## BT_0770 (YhcH/YjgK/YiaL family protein) in Bacteroides thetaiotaomicron

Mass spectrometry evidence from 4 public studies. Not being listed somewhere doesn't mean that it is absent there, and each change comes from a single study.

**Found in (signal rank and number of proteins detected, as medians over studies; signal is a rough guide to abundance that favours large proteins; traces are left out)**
  cultured cells (Bacteroides thetaiotaomicron with Agathobacter rectalis) | no. 340 of 2000 (1 study)
  cultured cells | no. 460 of 1900 (4 studies, 300 to 580)

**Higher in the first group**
  egg-white protein vs glucose as sole carbon source — Bacteroides thetaiotaomicron VPI-5482 cultures in minimal medium — 2.9-fold (n=3)
  mucin vs glucose as sole carbon source — Bacteroides thetaiotaomicron VPI-5482 cultures in minimal medium — 2.2-fold (n=3)
  soy protein vs glucose as sole carbon source — Bacteroides thetaiotaomicron VPI-5482 cultures in minimal medium — 2.5-fold (n=3)
  yeast protein vs glucose as sole carbon source — Bacteroides thetaiotaomicron VPI-5482 cultures in minimal medium — 2.1-fold (n=3)
  rokA (glucokinase) deletion vs wild type — whole cells of Bacteroides thetaiotaomicron VPI-5482 — 1.8-fold (n=5)